Homo sapiens Small integral membrane protein 10-like protein 1 (SMIM10L1)

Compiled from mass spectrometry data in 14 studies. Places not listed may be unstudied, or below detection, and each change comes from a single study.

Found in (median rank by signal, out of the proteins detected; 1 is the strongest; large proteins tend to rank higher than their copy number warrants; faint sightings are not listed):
HCT116 cells; no. 4500 of 7700 (2 studies, 4000 to 5100)
iPSC-derived dopaminergic neurons; no. 5600 of 8800 (1 study)
LNCaP cells; no. 5600 of 8800 (1 study)
HepG2 cells; no. 5400 of 8000 (2 studies, 5300 to 5500)
PSN1 cells; no. 5700 of 8900 (1 study)
HEK293 Flp-In cells; no. 5900 of 8400 (1 study)
Huh7 cells; no. 6200 of 9000 (2 studies, 5600 to 6900)

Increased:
Inflachromene (5 days) vs untreated — proliferative early-passage human IMR90 lung fibroblasts — 1.5x (n=3)
erdafitinib-resistant vs parental — human JMSU1 bladder cancer cells — 2.4x (n=3)

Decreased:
riboflavin-deficient vs 1 µM riboflavin medium, 96 h — human A375 melanoma cells — 1.6x (n=5)
diclofenac vs DMSO vehicle — human HepG2 hepatoma cells — 2x (n=3)
narciclasine (24 h) vs DMSO — human HMC3 microglial cells — 1.5x (n=3)
JNJ-64619178 plus indisulam (96 h) vs DMSO — human PSN1 pancreatic cancer cells — 1.5x (n=8)
10 µM TBBPA vs DMSO (8 days) — in vitro differentiated human SGBS adipocytes — 2.5x (n=4)